HexCer d42:3

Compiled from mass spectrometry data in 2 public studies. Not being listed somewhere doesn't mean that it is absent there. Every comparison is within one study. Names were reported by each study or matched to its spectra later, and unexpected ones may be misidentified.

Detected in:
medulla (Mus musculus); 2 studies
pons (Mus musculus); 2 studies
thalamus (Mus musculus); 2 studies
cerebral cortex (Mus musculus); 1 study
cerebellum (Mus musculus); 1 study
hippocampus (Mus musculus); 1 study
hypothalamus (Mus musculus); 1 study
midbrain (Mus musculus); 1 study
olfactory bulb (Mus musculus); 1 study
basal ganglia (Mus musculus); 1 study